Title: Cubn (Cubilin), Mus musculus

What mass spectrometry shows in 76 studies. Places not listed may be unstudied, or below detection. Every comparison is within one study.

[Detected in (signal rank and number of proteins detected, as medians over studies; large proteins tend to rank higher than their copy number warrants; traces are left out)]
- embryo	no. 83 of 5700 (1 study)
- urine	no. 72 of 500 (6 studies, 22 to 230)
- feces (microbial community with Mus musculus)	no. 93 of 750 (1 study)
- cecal contents (microbial community with Mus musculus)	no. 170 of 1800 (1 study)
- kidney tubules	no. 380 of 6100 (2 studies, 370 to 380)
- feces (Mus musculus with microbial community)	no. 64 of 170 (1 study)
- kidney	no. 350 of 4800 (28 studies, middle half 160 to 490)
- kidney cortex	no. 310 of 1700 (2 studies, 220 to 410)
- kidney (Mus musculus with Mouse kidney parvovirus)	no. 420 of 2100 (1 study)
- feces	no. 260 of 560 (2 studies, 61 to 460)
- small intestine epithelium	no. 970 of 4200 (2 studies, 800 to 1100)
- ileum	no. 1300 of 6100 (1 study)
- glomerulus	no. 1100 of 4100 (4 studies, 330 to 1300)
- intestine	no. 1500 of 7600 (3 studies, 960 to 5100)
- abscess interface (Mus musculus with Staphylococcus aureus)	no. 950 of 2200 (1 study)
- glomeruli	no. 2100 of 9700 (1 study)
- lung adenocarcinoma cells	no. 2000 of 5500 (1 study)
- kidney abscess (Mus musculus with Staphylococcus aureus)	no. 1300 of 2100 (1 study)
- small intestine	no. 2300 of 6900 (1 study)
- jejunum	no. 2100 of 4500 (2 studies, 1500 to 2800)
- blood plasma	no. 1700 of 2400 (1 study)
- CGR8 cells	no. 2800 of 6000 (1 study)
- KPK cells	no. 2200 of 3700 (1 study)
- KP-1 cells	no. 2200 of 3600 (1 study)
- kidney glomerulus	no. 3900 of 8800 (1 study)
- intestinal epithelial cells	no. 3900 of 7300 (1 study)

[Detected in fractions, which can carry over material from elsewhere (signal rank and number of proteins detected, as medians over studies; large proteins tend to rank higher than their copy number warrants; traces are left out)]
- kidney, extracted fraction	no. 5 of 2300 (1 study)
- kidney, integral membranes	no. 12 of 1700 (1 study)
- feces, extracellular proteins (Mus musculus with microbial community)	no. 37 of 370 (1 study)
- placenta, extracellular vesicles	no. 91 of 1200 (1 study)
- kidney tubular epithelial cells, mitochondria	no. 140 of 1400 (1 study)
- kidney, nuclear extract	no. 670 of 7200 (1 study)
- embryonic stem cells, mitotic chromosomes	no. 600 of 3100 (1 study)
- liver, membranes	no. 670 of 3500 (1 study)
- intestine, integral membranes	no. 510 of 1900 (1 study)
- lung, nuclear extract	no. 1300 of 7400 (1 study)
- striatum, synaptosomes	no. 1900 of 7800 (1 study)

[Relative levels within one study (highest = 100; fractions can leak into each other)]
- kidney 100, liver 13, brain 11
- kidney 100
- kidney 100, liver 18, brain 17
- kidney 100, small intestine 3

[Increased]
- single pre-implantation mouse embryos | mTOR inhibitor (5 days) vs normal E4.5 | 2.4-fold (n=4)
- mouse E14Tg2a embryonic stem cells | 2iL to serum/LIF for 3 days vs 2iL | quantified only in SL day 3 (n=3)
- mouse E14Tg2a embryonic stem cells | 2iL to serum/LIF for 7 days vs 2iL | quantified only in SL day 7 (n=3)
- epididymal visceral white adipose tissue of mice | 4 weeks high-fat diet then 4 weeks chow vs 8 weeks regular chow | 4.3-fold (n=5)

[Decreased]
- single pre-implantation mouse embryos | FOXO inhibitor vs none, both under mTOR inhibitor for 2 days | 2.3-fold (n=5)
- single pre-implantation mouse embryos | FOXO inhibitor vs none, both with L-carnitine under mTOR inhibitor for 5 days | quantified only in 5 d mTORi + carnitine (n=5)
- duodenum of adult MCPT5Cre x ST2f/f mast cell ST2 conditional knockout mice | Hpb infection (day 14) vs naive, in mast cell ST2 cKO mice | 2.5-fold (n=4)
- kidney of adult mice | unilateral ureteral obstruction vs sham operation | 13-fold (n=5)
- kidney of mice with hepatocyte-specific Uox deletion and control mice | liver-specific Uox knockout vs control | 1.7-fold (n=6)
- allograft tumors of mouse melanoma cells grown in C57BL/6 mice | Ndufs4 knockout vs non-targeting control | 2-fold (n=4)
- purified monocytic myeloid-derived suppressor cells differentiated ex vivo from bone marrow of C57BL/6 mice vs ex vivo differentiated bone marrow-derived myeloid cells of C57BL/6 mice cultured in B16F0-MCSF conditioned medium | monocytic MDSC vs TAM | 20-fold (n=3)
- 24 h urine collections from adult LRP2(fl/fl);apoE-Cre mice | proximal tubule megalin deletion vs Cre-negative control, before cardiac arrest and CPR | 4.1-fold (n=2)

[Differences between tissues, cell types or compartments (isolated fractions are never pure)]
- Mus musculus | abscess interface vs cortex, 10 days post infection | quantified only in Cortex 10 dpi (n=2)
- FACS-sorted cells from mouse embryonic stem cell-derived gastruloids | RFP-positive vs reporter-negative cells | quantified only in RFP-positive (n=3)
- Mus musculus | kidney vs brain | 9.2-fold higher (n=2)
- Mus musculus | kidney vs brain | 5.7-fold higher (n=2)
- Mus musculus nuclear extract | kidney vs liver, ZT4 | 6.2-fold higher (n=3)
- Mus musculus | abscess vs cortex, 4 days post infection | 3.9-fold lower (n=3)
- Mus musculus | abscess vs cortex, 10 days post infection | quantified only in Cortex 10 dpi (n=2)
- Mus musculus | epithelial cell-enriched fraction vs whole jejunum tissue | 1.8-fold higher (n=9)

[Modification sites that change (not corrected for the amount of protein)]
- T2533 phosphorylation (Q9JLB4): mouse 3T3-L1 adipocytes differentiated in culture | dexamethasone vs untreated, both insulin-stimulated | 2.5-fold lower (n=4)
- T2533 phosphorylation (Q9JLB4): mouse 3T3-L1 adipocytes differentiated in culture | dexamethasone vs untreated, both unstimulated | 2.2-fold lower (n=4)